Title: Homo sapiens CB1 cannabinoid receptor-interacting protein 1 (CNRIP1) (entries 1 to 208 of 417)

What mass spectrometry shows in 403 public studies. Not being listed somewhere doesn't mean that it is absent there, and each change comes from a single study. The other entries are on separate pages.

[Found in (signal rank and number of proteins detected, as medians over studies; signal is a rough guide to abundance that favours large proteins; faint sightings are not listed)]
- amygdala  #110 of 1700 (1 study)
- dorsolateral prefrontal cortex  #290 of 2800 (1 study)
- subplate  #160 of 830 (1 study)
- motor cortex  #320 of 3000 (1 study)
- temporal lobe  #370 of 3800 (1 study)
- spinal cord  #180 of 820 (1 study)
- iPSC-derived dopaminergic neurons  #610 of 8800 (1 study)
- entorhinal cortex  #460 of 4800 (1 study)
- cerebral cortex  #450 of 4600 (6 studies, 320 to 930)
- soleus muscle  #400 of 3600 (1 study)
- brain  #460 of 4700 (5 studies, 410 to 810)
- cerebellum  #420 of 3700 (5 studies, 420 to 620)
- CA1 region of hippocampus  #530 of 5300 (1 study)
- hippocampal graft (Homo sapiens with Mus musculus)  #640 of 7600 (1 study)
- hippocampus  #480 of 4100 (4 studies, 430 to 780)
- olfactory bulb  #420 of 3000 (2 studies, 280 to 570)
- HEL cells  #630 of 5500 (1 study)
- cerebellar white matter  #260 of 890 (1 study)
- high-grade glioma  #520 of 3500 (2 studies, 300 to 730)
- temporal cortex  #620 of 4800 (2 studies, 560 to 670)
- perirhinal cortex  #660 of 4900 (1 study)
- occipital cortex  #580 of 3800 (1 study)
- middle temporal gyrus  #540 of 3200 (1 study)
- frontal cortex  #590 of 3500 (6 studies, 300 to 860)
- skin-derived mast cells  #650 of 4100 (1 study)
- red blood cells  #300 of 800 (4 studies, 220 to 360)
- medulla oblongata  #580 of 2900 (1 study)
- medial ganglionic eminence  #310 of 760 (1 study)
- white matter  #630 of 3100 (4 studies, 280 to 800)
- interventricular septum  #850 of 5400 (1 study)
- sensorimotor cortex  #670 of 3200 (1 study)
- striatum  #360 of 840 (1 study)
- prefrontal cortex  #500 of 1600 (3 studies, 160 to 600)
- Purkinje cells  #740 of 3400 (1 study)
- dentate gyrus  #890 of 4900 (1 study)
- left ventricle myocardium  #660 of 2700 (1 study)
- substantia nigra  #910 of 4800 (3 studies, 390 to 1100)
- premotor cortex  #830 of 3700 (1 study)
- 2-cell embryo  #1100 of 6100 (1 study)
- reticulocytes  #470 of 1200 (1 study)
- medulloblastoma  #1200 of 7700 (2 studies)
- medulloblastoma tumor  #1300 of 8300 (1 study)
- iPSC-derived midbrain dopaminergic neurons  #1200 of 6800 (2 studies, 900 to 1400)
- cerebellar cortex  #480 of 1100 (2 studies, 440 to 520)
- lateral ganglionic eminence  #400 of 770 (1 study)
- blood  #670 of 2200 (2 studies, 560 to 770)
- KCNR cells  #1400 of 8700 (1 study)
- parietal cortex  #890 of 3700 (1 study)
- MAST109 cells  #1400 of 8700 (1 study)
- microglia  #1300 of 7200 (1 study)
- neural retina  #430 of 810 (1 study)
- subcutaneous adipose tissue  #970 of 3900 (3 studies, 910 to 1600)
- iPSC-derived neurons  #1300 of 6900 (5 studies, 260 to 2700)
- hematopoietic stem cells  #960 of 3500 (1 study)
- bone marrow reticulocytes  #680 of 1700 (1 study)
- differentiated neural progenitor cells  #1300 of 5900 (1 study)
- germinal vesicle oocytes  #1300 of 6000 (1 study)
- Mast97 cells  #1700 of 8700 (1 study)
- retina  #1100 of 4100 (2 studies, 980 to 1300)
- articular chondrocytes  #1500 of 7200 (1 study)
- SH-SY5Y cells  #1600 of 7300 (14 studies, middle half 1200 to 1700)
- endothelial colony forming cells  #1700 of 8300 (1 study)
- brainstem  #1200 of 4000 (1 study)
- meninges  #980 of 2800 (2 studies, 600 to 1400)
- IMR-90 cells  #1600 of 7500 (1 study)
- aortic valve  #1200 of 3800 (1 study)
- meningioma  #870 of 2100 (1 study)
- right ventricle myocardium  #970 of 2600 (1 study)
- ovary  #920 of 2300 (1 study)
- lung microvascular endothelial cells  #1300 of 4600 (1 study)
- brain endothelial cells  #1800 of 8500 (1 study)
- skull bone marrow  #1300 of 4300 (1 study)
- myocardium  #1500 of 6000 (1 study)
- kidney endothelial cells  #1800 of 8500 (1 study)
- glioblastoma tumor  #1100 of 3100 (1 study)
- skeletal muscle fibers  #1200 of 3200 (1 study)
- neuroblastoma cells  #1300 of 3800 (1 study)
- ES-2 cells  #1500 of 4800 (1 study)
- lung endothelial cells  #1900 of 8500 (1 study)
- liver endothelial cells  #2000 of 8400 (1 study)
- umbilical vein endothelial cells  #1700 of 5600 (4 studies, 940 to 2700)
- HUVEC  #1800 of 6300 (6 studies, 1200 to 3500)
- neurons  #1700 of 5800 (1 study)
- frontal lobe  #1200 of 3000 (1 study)
- blood outgrowth endothelial cells  #2000 of 8300 (1 study)
- SET-2 cells  #1700 of 5900 (1 study)
- UT-7 cells  #1700 of 5900 (1 study)
- urinary bladder  #1600 of 4600 (1 study)
- induced neurons  #1800 of 5900 (5 studies, 950 to 2300)
- cardiac endothelial cells  #2200 of 8400 (1 study)
- aortic endothelial cells  #1900 of 6100 (2 studies, 1800 to 1900)
- visceral adipose tissue  #1100 of 1900 (2 studies, 780 to 1300)
- cartilage chondrocytes  #1300 of 3100 (1 study)
- MEG-01 cells  #2100 of 7300 (2 studies, 1800 to 2500)
- femoral artery  #1500 of 3600 (1 study)
- coronary artery endothelial cells  #1800 of 4700 (3 studies, 1200 to 2100)
- iPSC-derived macrophages  #1900 of 5300 (3 studies, 1700 to 2000)
- synovial fibroblasts  #2000 of 6000 (1 study)
- SK-N-BE(2) cells  #2100 of 6600 (2 studies, 990 to 3200)
- thoracic aorta  #2100 of 6800 (1 study)
- 1321N1 cells  #2700 of 11000 (1 study)
- skull  #1900 of 5100 (1 study)
- midbrain organoids  #1700 of 4400 (2 studies, 830 to 2700)
- brain organoids (Homo sapiens with Oropouche virus)  #1900 of 5200 (1 study)
- placenta  #1400 of 2500 (1 study)
- pelvis bone marrow  #2000 of 5500 (1 study)
- myotubes  #1900 of 4800 (1 study)
- lung  #1900 of 4600 (6 studies, 1100 to 4000)
- IMR-32 cells  #1500 of 3200 (1 study)
- testis  #2100 of 5700 (1 study)
- HMEC-1 cells  #1600 of 3300 (1 study)
- AC16 cells (Homo sapiens with Severe acute respiratory syndrome coronavirus 2)  #1800 of 4400 (1 study)
- NB1 cells  #2600 of 8300 (2 studies, 2000 to 3100)
- cortical organoids  #2000 of 4900 (4 studies, 330 to 2800)
- BE(2)-C cells  #2100 of 5400 (2 studies, 2000 to 2200)
- pheochromocytoma cells  #1700 of 3600 (1 study)
- HEL92.1.7 cells  #2200 of 5800 (1 study)
- SaOS-2 cells  #2400 of 7000 (1 study)
- infrarenal aorta  #1400 of 2300 (1 study)
- seminal vesicle  #1200 of 1800 (1 study)
- brown adipocytes  #1600 of 3100 (1 study)
- SK-N-SH cells (Homo sapiens with Severe acute respiratory syndrome coronavirus 2)  #2000 of 4600 (1 study)
- vertebra  #2200 of 5700 (1 study)
- breast  #2100 of 5000 (2 studies, 1500 to 2600)
- SK-MEL-147 cells  #2600 of 8000 (1 study)
- dermal lymphatic endothelial cells  #2000 of 4600 (1 study)
- endothelial cells  #2000 of 4300 (1 study)
- glioblastoma  #2400 of 6400 (3 studies, 770 to 3400)
- pancreatic tumor  #2700 of 8200 (2 studies, 2100 to 3300)
- LX-2 cells  #2600 of 7300 (2 studies, 1800 to 3400)
- cortical plate  #1500 of 2600 (1 study)
- AC16 cells  #2400 of 6500 (2 studies)
- adipocytes  #1900 of 3700 (2 studies, 1600 to 2100)
- skeletal muscle  #1800 of 3600 (6 studies, 690 to 3000)
- HMC3 cells  #2800 of 8200 (1 study)
- cerebral organoids  #2500 of 6500 (6 studies, 1200 to 3300)
- vertebra bone marrow  #2300 of 5400 (1 study)
- HFFF-TERT fibroblasts (Homo sapiens with human cytomegalovirus)  #2400 of 5800 (1 study)
- dental pulp stem cells  #2100 of 4400 (1 study)
- colon  #2100 of 4600 (2 studies, 1600 to 2700)
- SK-N-SH cells (Homo sapiens with Japanese encephalitis virus)  #1800 of 3200 (1 study)
- ECRF24 cells  #1800 of 3300 (1 study)
- liver metastasis  #2700 of 7000 (1 study)
- MD55A3 cells  #2800 of 7700 (1 study)
- prostate  #1600 of 2500 (1 study)
- pelvis  #2400 of 5400 (1 study)
- skin fibroblasts  #2100 of 4100 (6 studies, 1600 to 2300)
- SK-N-SH cells (Homo sapiens with West Nile virus)  #1800 of 3200 (1 study)
- cardiac fibroblasts  #2000 of 3900 (1 study)
- tumor pericytes  #2400 of 5600 (1 study)
- SK-N-BE(2)-C cells  #2200 of 4700 (1 study)
- double-positive cells  #2500 of 5800 (1 study)
- MRC-5 cells  #2500 of 5900 (1 study)
- SK-MEL-28 cells  #3400 of 11000 (1 study)
- MRC-5 cells (Homo sapiens with Simian adenovirus Y25 with Severe acute respiratory syndrome coronavirus 2)  #2500 of 5900 (1 study)
- bone marrow mesenchymal stromal cells  #2500 of 5800 (1 study)
- iPSC-derived endothelial cells  #2700 of 6700 (1 study)
- iPSC-derived astrocytes  #2800 of 6900 (3 studies, 2400 to 4400)
- 143B cells  #2300 of 4500 (1 study)
- amniotic fluid cells  #1800 of 2700 (1 study)
- heart  #2200 of 4200 (1 study)
- dermal fibroblasts  #2600 of 5800 (5 studies, 1800 to 4000)
- thyroid gland  #2100 of 4000 (1 study)
- sonicate fluid  #1800 of 2700 (1 study)
- right atrial appendage  #2200 of 3900 (1 study)
- skeletal muscle myotubes  #2000 of 3400 (2 studies, 2000 to 2100)
- iris  #1800 of 2800 (1 study)
- cytotrophoblast progenitor cells  #1900 of 2900 (1 study)
- anus  #1800 of 2600 (1 study)
- colorectal tumor  #3500 of 10000 (1 study)
- SK-N-SH cells  #2000 of 3300 (1 study)
- Merkel cell carcinoma xenograft tumor (Homo sapiens with Mus musculus)  #3600 of 11000 (1 study)
- HFFF2 cells  #2900 of 6700 (1 study)
- mesenchymal stem cells  #3000 of 7500 (1 study)
- hCMEC/D3 cells  #2600 of 5500 (2 studies, 2100 to 3200)
- SNU-387 cells  #2800 of 6300 (2 studies, 2300 to 3300)
- mesangial cells  #2900 of 6800 (1 study)
- temporal artery  #2300 of 4200 (1 study)
- foreskin fibroblasts  #2300 of 3900 (2 studies, 1800 to 2800)
- right atrium  #2700 of 5200 (2 studies, 2600 to 2700)
- blastocyst  #2800 of 5800 (1 study)
- placental villi (Homo sapiens with Zika virus)  #2100 of 3200 (1 study)
- cancer-associated fibroblasts  #3100 of 6700 (2 studies, 2100 to 4100)
- brain microvascular endothelial cells  #2600 of 4900 (5 studies, 1900 to 3300)
- hepatic stellate cells  #3000 of 6400 (1 study)
- placental villi  #2200 of 3200 (1 study)
- pancreatic stellate cells  #2500 of 4200 (1 study)
- monocyte-derived macrophages  #3100 of 6300 (2 studies, 2600 to 3500)
- fibroblasts  #3000 of 6000 (4 studies, 2400 to 3800)
- kidney  #2600 of 4500 (1 study)
- dermal microvascular endothelial cells  #3100 of 6500 (1 study)
- iPSC-derived cortical neurons  #2900 of 5500 (2 studies, 2000 to 3800)
- gingival fibroblasts (Homo sapiens with Human alphaherpesvirus 1)  #2800 of 5200 (1 study)
- LPS141 cells  #3200 of 6600 (1 study)
- differentiated neurons  #2200 of 3200 (1 study)
- ovarian tumor  #3700 of 8900 (1 study)
- bone marrow mesenchymal progenitor cells  #2400 of 3500 (1 study)
- placenta barrier model  #3400 of 7000 (1 study)
- UM-UC-3 cells  #2900 of 5200 (1 study)
- bone marrow stromal stem cells  #2500 of 3700 (1 study)
- iPSC-derived microglia  #2900 of 5000 (2 studies, 1200 to 4600)
- cardiac organoids  #2500 of 3900 (1 study)
- left ventricle  #2800 of 4700 (4 studies, 1700 to 3800)
- HepG2 cells  #3700 of 8000 (2 studies, 2800 to 4600)
- RCC4 cells  #3300 of 6300 (1 study)
- skin  #3000 of 5200 (1 study)
- coronary artery smooth muscle cells  #2500 of 3800 (1 study)
- HT-1080 cells  #3400 of 6600 (4 studies, 1800 to 6000)